== chdC (Coproheme decarboxylase), Streptomyces coelicolor ==

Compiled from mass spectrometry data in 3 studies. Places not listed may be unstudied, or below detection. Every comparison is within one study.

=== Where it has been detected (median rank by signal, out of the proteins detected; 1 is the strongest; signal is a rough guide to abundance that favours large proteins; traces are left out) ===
• cultured cells	#120 of 2000 (3 studies, 44 to 310)

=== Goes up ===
• strain 2H1I vs wild type, in Streptomyces coelicolor colonies grown on SFM agar: 3.8-fold (n=3)
• strain 8H1B vs wild type, in Streptomyces coelicolor colonies grown on SFM agar: 2-fold (n=3)
• strain 9H1A vs wild type, in Streptomyces coelicolor colonies grown on SFM agar: 3.8-fold (n=3)
• strain 9H1B vs wild type, in Streptomyces coelicolor colonies grown on SFM agar: 2-fold (n=3)